== Uncharacterized protein (SAUSA300_0003) in Staphylococcus aureus ==

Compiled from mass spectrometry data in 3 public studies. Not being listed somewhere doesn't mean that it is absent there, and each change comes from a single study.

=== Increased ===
- Staphylococcus aureus USA300 Lac (JE2) cells | 6 µM L15 (5 h) vs DMSO | 1.5× (n=4)
- cells of Staphylococcus aureus USA300 LAC grown in TSB | 16 h vs 3 h of growth | 2× (n=4)

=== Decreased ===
- Staphylococcus aureus JE2 (MRSA) cultures grown on agar | growth in milk vs growth on BHI | 8.9× (n=5)
- Staphylococcus aureus JE2 (MRSA) cultures grown on agar | growth in milk vs growth on bovine serum | 6× (n=5)